## Tekt2, Tektin-2 in Rattus norvegicus

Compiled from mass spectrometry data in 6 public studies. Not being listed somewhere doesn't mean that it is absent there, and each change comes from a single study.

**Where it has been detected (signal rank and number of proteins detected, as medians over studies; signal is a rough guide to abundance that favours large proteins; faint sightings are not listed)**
spermatids | no. 640 of 4200 (1 study)
spermatocytes | no. 1200 of 4300 (1 study)
testis | no. 1200 of 3000 (4 studies, 930 to 1900)
Sertoli cells | no. 3000 of 4400 (1 study)

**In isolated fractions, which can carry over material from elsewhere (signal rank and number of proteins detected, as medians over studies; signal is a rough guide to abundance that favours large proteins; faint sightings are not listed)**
spermatids, manchette | no. 180 of 1700 (1 study)

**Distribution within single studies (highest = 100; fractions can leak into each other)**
testis 100

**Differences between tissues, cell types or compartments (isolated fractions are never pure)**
testis vs liver, both fresh frozen — Rattus norvegicus — quantified only in testis frozen (n=4)
testis vs kidney — Rattus norvegicus — quantified only in testis (n=4)